**Lorlatinib versus vehicle in mouse Eml4-Alk variant 1 lung tumour-derived cells**

Lorlatinib is a third-generation ALK tyrosine kinase inhibitor designed to overcome many resistance mutations in the ALK kinase domain. It was applied to cells derived from mouse lung tumours driven by Eml4-Alk variant 1 and compared with DMSO-treated cells from the same tumours.

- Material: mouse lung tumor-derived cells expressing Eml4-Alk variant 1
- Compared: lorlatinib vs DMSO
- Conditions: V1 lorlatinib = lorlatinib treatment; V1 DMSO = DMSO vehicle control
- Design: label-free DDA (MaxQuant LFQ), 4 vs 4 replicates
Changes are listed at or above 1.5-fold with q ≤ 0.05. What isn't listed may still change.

Of 1656 proteins tested, 56 were higher and 58 lower in “V1 lorlatinib” than in “V1 DMSO”.

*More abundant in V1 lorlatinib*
- Serpinh1 (Serpin H1) [8.4×, 4/4 agree, q=0.03]
- Dctn2 (Dynactin subunit 2) [7.8×, 2/2 agree, q=0.01]
- Itgav (Integrin alpha-V) [7.4×, 2/2 agree, q=0.02]
- Sec22b (Vesicle-trafficking protein SEC22b) [6×, 3/3 agree, q=0.004]
- Cald1 (Caldesmon 1) [5.6×, 4/4 agree, q=0.007]
- Cnn3 (Calponin-3) [5.3×, 4/4 agree, q=0.004]
- Fkbp10 (Peptidyl-prolyl cis-trans isomerase FKBP10) [5.2×, 3/3 agree, q=0.01]
- Map1b (Microtubule-associated protein 1B) [5.2×, 3/3 agree, q=0.02]
- Dpysl3 (Dihydropyrimidinase-related protein 3) [5×, 4/4 agree, q=0.004]
- Tagln2 (Transgelin-2) [5×, 4/4 agree, q=0.008]
- Zyx (Zyxin) [4.1×, 3/3 agree, q=0.03]
- Tns3 (Tensin-3) [4×, 2/2 agree, q=0.03]
- Ptms (Parathymosin) [4×, 4/4 agree, q=0.04]
- Map3k20 (Mitogen-activated protein kinase kinase kinase 20) [3.8×, 2/2 agree, q=0.03]
- Ywhaq (14-3-3 protein theta) [3.8×, 2/2 agree, q=0.03]
- Myl12a (Myosin, light chain 12A, regulatory, non-sarcomeric) [3.8×, 4/4 agree, q=0.01]
- Lgals1 (Galectin-1) [3.7×, 4/4 agree, q=0.008]
- Fscn1 (Fascin) [3.6×, 4/4 agree, q=0.03]
- Sfxn3 (Sideroflexin-3) [3.4×, 2/2 agree, q=0.04]
- Myl6 (Myosin light polypeptide 6) [3.4×, 4/4 agree, q=0.004]
- Pdlim7 (PDZ and LIM domain protein 7) [3.3×, 4/4 agree, q=0.02]
- Myo1b (Unconventional myosin-Ib) [3.3×, 4/4 agree, q=0.02]
- Cast (Calpastatin) [3.3×, 4/4 agree, q=0.03]
- Tpm1 (Tropomyosin 1, alpha) [3.2×, 4/4 agree, q=0.004]
- Ube2l3 (Ubiquitin-conjugating enzyme E2 L3) [3.2×, 2/2 agree, q=0.04]
- Maoa (Amine oxidase [flavin-containing] A) [3×, 3/3 agree, q=0.04]
- Anxa1 (Annexin A1) [3×, 4/4 agree, q=0.004]
- Tpm4 (Tropomyosin alpha-4 chain) [2.7×, 3/3 agree, q=0.04]
- Mfge8 (Lactadherin) [2.5×, 3/3 agree, q=0.03]
- Sh3glb1 (Endophilin-B1) [2.4×, 3/3 agree, q=0.03]
- Decr1 (2,4-dienoyl-CoA reductase [(3E)-enoyl-CoA-producing], mitochondrial) [2.4×, 3/3 agree, q=0.04]
- Plin3 (Perilipin-3) [2.4×, 3/3 agree, q=0.04]
- Cat (Catalase) [2.3×, 4/4 agree, q=0.03]
- Ap2a2 (AP-2 complex subunit alpha-2) [2.2×, 4/4 agree, q=0.04]
- Atp1b1 (Sodium/potassium-transporting ATPase subunit beta-1) [2.2×, 3/3 agree, q=0.05]
- Arl3 (ADP-ribosylation factor-like protein 3) [2.1×, 3/3 agree, q=0.04]
- Ilk (Scaffold protein ILK) [2.1×, 3/3 agree, q=0.05]
- Eef1b (Elongation factor 1-beta) [2×, 3/3 agree, q=0.05]
- Add1 (Alpha-adducin) [2×, 3/3 agree, q=0.05]
- Pebp1 (Phosphatidylethanolamine-binding protein 1) [2×, 4/4 agree, q=0.02]
- Prdx2 (Peroxiredoxin-2) [2×, 4/4 agree, q=0.04]
- Plxnb2 (Plexin-B2) [2×, 3/3 agree, q=0.05]
- Itgb1 (Integrin beta-1) [1.9×, 4/4 agree, q=0.04]
- Vat1 (Synaptic vesicle membrane protein VAT-1 homolog) [1.9×, 4/4 agree, q=0.03]
- Nnt (NAD(P) transhydrogenase, mitochondrial) [1.9×, 4/4 agree, q=0.04]
- Emd (Emerin) [1.9×, 4/4 agree, q=0.03]
- Myh9 (Myosin-9) [1.9×, 4/4 agree, q=0.03]
- Plod3 (Multifunctional procollagen lysine hydroxylase and glycosyltransferase LH3) [1.9×, 4/4 agree, q=0.04]
- Vim (Vimentin) [1.8×, 4/4 agree, q=0.04]
- Capza2 (F-actin-capping protein subunit alpha-2) [1.8×, 4/4 agree, q=0.03]
- Rpa1 (Replication protein A 70 kDa DNA-binding subunit) [1.8×, 4/4 agree, q=0.05]
- Myg1 (MYG1 exonuclease) [1.8×, 4/4 agree, q=0.04]
- Fkbp3 (Peptidyl-prolyl cis-trans isomerase FKBP3) [1.7×, 4/4 agree, q=0.05]
- Eif3f (Eukaryotic translation initiation factor 3 subunit F) [1.7×, 4/4 agree, q=0.05]
- Msn (Moesin) [1.6×, 4/4 agree, q=0.04]
- Calr (Calreticulin) [1.6×, 4/4 agree, q=0.05]

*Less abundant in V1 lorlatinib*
- Abcb1b (ATP-dependent translocase ABCB1) [6.7×, 2/2 agree, q=0.05]
- 2200002D01Rik (RIKEN cDNA 2200002D01 gene) [5.5×, 3/3 agree, q=0.01]
- Set (Protein SET) [5.2×, 4/4 agree, q=0.003]
- Slc12a2 (Solute carrier family 12 member 2) [5.1×, 4/4 agree, q=0.02]
- Tspan8 (Tetraspanin-8) [5×, 2/2 agree, q=0.02]
- Anp32e (Acidic leucine-rich nuclear phosphoprotein 32 family member E) [4.8×, 4/4 agree, q=0.03]
- Dsp (Desmoplakin) [4.7×, 4/4 agree, q=0.04]
- Krt19 (Keratin, type I cytoskeletal 19) [4.5×, 3/3 agree, q=0.004]
- Krt18 (Keratin, type I cytoskeletal 18) [4.1×, 4/4 agree, q=0.04]
- Itga6 (Integrin alpha-6) [3.8×, 3/3 agree, q=0.02]
- Ppl (Periplakin) [3.7×, 3/3 agree, q=0.03]
- Suox (Sulfite oxidase, mitochondrial) [3.6×, 2/2 agree, q=0.03]
- Anp32a (Acidic leucine-rich nuclear phosphoprotein 32 family member A) [3.4×, 4/4 agree, q=0.02]
- Cherp (Calcium homeostasis endoplasmic reticulum protein) [3.4×, 4/4 agree, q=0.01]
- Baiap2l1 (BAR/IMD domain-containing adapter protein 2-like 1) [3.2×, 2/2 agree, q=0.04]
- Stom (Stomatin) [3.2×, 2/2 agree, q=0.04]
- Casp3 (Caspase-3) [3.1×, 4/4 agree, q=0.02]
- Tcof1 (Treacle protein) [3.1×, 4/4 agree, q=0.03]
- Rsrc2 (Arginine/serine-rich coiled-coil protein 2) [3.1×, 2/2 agree, q=0.05]
- Psme3ip1 (PSME3-interacting protein) [3×, 4/4 agree, q=0.05]
- Itga2 (Integrin alpha-2) [2.8×, 2/2 agree, q=0.05]
- Ccdc86 (Coiled-coil domain-containing protein 86) [2.5×, 3/3 agree, q=0.03]
- Med4 (Mediator of RNA polymerase II transcription subunit 4) [2.5×, 3/3 agree, q=0.04]
- Anln (Anillin) [2.5×, 4/4 agree, q=0.04]
- Mrto4 (mRNA turnover protein 4 homolog) [2.4×, 4/4 agree, q=0.01]
- Eif1ad (Probable RNA-binding protein EIF1AD) [2.4×, 3/3 agree, q=0.04]
- Jup (Junction plakoglobin) [2.4×, 4/4 agree, q=0.03]
- Tuba4a (Tubulin alpha-4A chain) [2.3×, 4/4 agree, q=0.01]
- Tkt (Transketolase) [2.3×, 4/4 agree, q=0.01]
- Ebna1bp2 (Probable rRNA-processing protein EBP2) [2.3×, 4/4 agree, q=0.03]
- Aatf (Protein AATF) [2.2×, 4/4 agree, q=0.05]
- Nolc1 (Nucleolar and coiled-body phosphoprotein 1) [2.2×, 4/4 agree, q=0.02]
- Slc16a1 (Monocarboxylate transporter 1) [2.2×, 4/4 agree, q=0.04]
- Map2k1 (Dual specificity mitogen-activated protein kinase kinase 1) [2.2×, 3/3 agree, q=0.04]
- Tjp2 (Tight junction protein 2) [2.2×, 4/4 agree, q=0.01]
- Thop1 (Thimet oligopeptidase) [2.2×, 4/4 agree, q=0.03]
- Wasf2 (Actin-binding protein WASF2) [2.1×, 4/4 agree, q=0.03]
- Bsg (Basigin) [2.1×, 4/4 agree, q=0.02]
- Nradd (Death domain-containing membrane protein NRADD) [2.1×, 3/3 agree, q=0.05]
- Wbp11 (WW domain-binding protein 11) [2.1×, 4/4 agree, q=0.04]
- Ppm1g (Protein phosphatase 1G) [2×, 4/4 agree, q=0.02]
- Hk2 (Hexokinase-2) [2×, 4/4 agree, q=0.05]
- Ldha (L-lactate dehydrogenase A chain) [2×, 4/4 agree, q=0.02]
- Nherf1 (Na(+)/H(+) exchange regulatory cofactor NHE-RF1) [2×, 4/4 agree, q=0.02]
- Srsf11 (Serine and arginine-rich splicing factor 11) [2×, 4/4 agree, q=0.04]
- Srsf2 (Serine/arginine-rich splicing factor 2) [2×, 4/4 agree, q=0.01]
- Rrm2 (Ribonucleoside-diphosphate reductase subunit M2) [1.8×, 4/4 agree, q=0.04]
- Anxa2 (Annexin A2) [1.8×, 4/4 agree, q=0.04]
- Fasn (Fatty acid synthase) [1.8×, 4/4 agree, q=0.02]
- Srsf5 (Serine/arginine-rich splicing factor 5) [1.8×, 4/4 agree, q=0.04]
- Srrm2 (Serine/arginine repetitive matrix protein 2) [1.7×, 4/4 agree, q=0.05]
- Ddx21 (Nucleolar RNA helicase 2) [1.7×, 4/4 agree, q=0.04]
- Aldoa (Fructose-bisphosphate aldolase A) [1.7×, 4/4 agree, q=0.05]
- Lasp1 (LIM and SH3 domain protein 1) [1.6×, 4/4 agree, q=0.03]

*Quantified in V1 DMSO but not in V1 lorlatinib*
- Eps8 (Epidermal growth factor receptor kinase substrate 8) [4/4 replicates]
- Tfap4 (Activator protein 4) [4/4 replicates]
- Stard10 (START domain-containing protein 10) [4/4 replicates]
- Nhsl3 (NHS-like protein 3) [4/4 replicates]

Epithelial junction and keratin proteins fall: keratins 18 and 19, desmoplakin, periplakin, plakoglobin, TJP2, and integrins alpha-6 and alpha-2. Actin-regulatory and matrix-related proteins (caldesmon, calponin-3, tropomyosins, zyxin, serpin H1, FKBP10) rise, suggesting an epithelial-to-mesenchymal-like shift. The proliferation markers anillin and RRM2 also decrease.